Title: CNAG_01291, Nucleic acid-binding protein, Cryptococcus neoformans

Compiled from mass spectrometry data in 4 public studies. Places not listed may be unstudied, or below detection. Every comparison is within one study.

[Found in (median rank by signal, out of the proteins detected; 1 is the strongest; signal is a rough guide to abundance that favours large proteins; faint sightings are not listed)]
- cultured cells; rank 790 of 2700 (3 studies, 270 to 1100)

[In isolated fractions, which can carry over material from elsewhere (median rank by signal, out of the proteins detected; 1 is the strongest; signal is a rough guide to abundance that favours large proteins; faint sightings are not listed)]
- cultured cells, cytoplasm; rank 200 of 820 (1 study)

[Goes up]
- DMEM at 37°C and 5% CO2 vs YPD at 30°C, wild type [Cryptococcus neoformans KN99 cells]: 3.3x (n=4)